**Serine/threonine-protein kinase PLK2 (Plk2), Mus musculus [P53351]**

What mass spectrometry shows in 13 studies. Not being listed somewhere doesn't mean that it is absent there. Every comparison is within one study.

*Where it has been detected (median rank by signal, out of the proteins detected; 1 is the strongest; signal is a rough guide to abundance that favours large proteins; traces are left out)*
  Hepa 1-6 cells [rank 840 of 7800 (1 study)]
  cortical GFP-negative cells [rank 2300 of 4700 (1 study)]
  cortical neurons [rank 4000 of 8600 (1 study)]
  embryonic fibroblasts [rank 4900 of 7800 (2 studies, 4200 to 5700)]
  bone marrow-derived macrophages [rank 5200 of 7800 (1 study)]
  primary neurons [rank 5900 of 9200 (1 study)]

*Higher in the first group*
  6-AN/Cys@ZIF-8 (24 h) vs untreated, in mouse Hepa1-6 hepatoma cells: 3.8-fold (n=4)
  LPS (24 h) vs untreated, in wild type cells, in immortalized adult-derived mouse microglial (IMG) cells: 4.2-fold (n=3)
  LPS (24 h) vs untreated, in Kdm5b knockout cells, in immortalized adult-derived mouse microglial (IMG) cells: 5-fold (n=3)

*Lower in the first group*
  EGF + bFGF vs bFGF alone (10-day culture), in astrocytes cultured from postnatal cerebral cortex of C57BL/6J mice: 1.8-fold (n=4)
  200 nM halofuginone (5 h) vs untreated, in eIF2α A/A cells, in mouse embryonic fibroblasts with non-phosphorylatable eIF2α (S51A, A/A): 1.9-fold (n=2)
  0.3 µM remdesivir plus 6 µM ivermectin vs infected DMSO control, in mouse H2.35 liver epithelial cells: quantified only in infected control (n=3)

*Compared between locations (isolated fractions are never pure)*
  GFP-positive interneurons vs GFP-negative cells, both sham, in Mus musculus: 3.1-fold lower (n=6)

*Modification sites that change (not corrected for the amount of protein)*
  S30 phosphorylation (P53351): TrkC D240A;D242A knock-in vs wild type, in cortex of 4-6 week-old mice: 1.6-fold higher (n=4)
  S403 phosphorylation (P53351): HBSS starvation (1 h) vs fed DMEM, in ULK1-re-expressing cells, in ULK1/ULK2 double knockout mouse embryonic fibroblasts: 4-fold lower (n=5)